**D1Pas1 Putative ATP-dependent RNA helicase Pl10 in Mus musculus [P16381]**

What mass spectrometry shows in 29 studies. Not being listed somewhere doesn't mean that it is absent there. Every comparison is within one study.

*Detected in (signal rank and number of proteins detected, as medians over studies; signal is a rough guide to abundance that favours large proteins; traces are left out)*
- spermatogonia — no. 220 of 7300 (1 study)
- colon (Mus musculus with Citrobacter rodentium) — no. 220 of 4700 (1 study)
- round spermatids — no. 390 of 6100 (2 studies, 270 to 500)
- testis — no. 430 of 5900 (7 studies, 170 to 2900)
- periodontal ligament — no. 220 of 500 (1 study)
- spermatocytes — no. 810 of 7000 (1 study)
- tendon — no. 910 of 2300 (1 study)
- cortical GFP-negative cells — no. 1400 of 3900 (2 studies, 870 to 1900)
- Th17 cells — no. 1200 of 3100 (1 study)
- embryonic fibroblasts — no. 4300 of 7700 (3 studies, 1100 to 5300)
- embryonic stem cells — no. 4300 of 7200 (5 studies, 240 to 4800)

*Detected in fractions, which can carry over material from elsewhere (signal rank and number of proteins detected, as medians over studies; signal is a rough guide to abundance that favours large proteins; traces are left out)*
- pachytene/diplotene/diakinesis spermatocytes, chromatin — no. 100 of 2000 (1 study)
- macrophages, ribosomes — no. 370 of 1400 (1 study)
- leptotene/zygotene spermatocytes, chromatin — no. 420 of 1700 (1 study)
- striatum, synaptosomes — no. 2100 of 7800 (1 study)

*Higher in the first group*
- early pachytene vs zygotene spermatocytes — sorted male germ cells from mouse testis — 1.5× (n=3)

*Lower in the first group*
- LPS (24 h) vs untreated — mouse RAW 264.7 macrophage cells — 1.7× (n=3)
- NHWD870 (4 mg/kg, 3 weeks) vs untreated — testis of six-week-old male C57 mice — 1.6× (n=3)

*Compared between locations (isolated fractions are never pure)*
- GFP-positive interneurons vs GFP-negative cells, both from sham mice — Mus musculus — 4× higher (n=6)
- GFP-positive interneurons vs GFP-negative cells, both sham — Mus musculus — 1.6× lower (n=6)
- nucleus vs cytosol — mouse neural stem cells — 1.5× lower (n=4)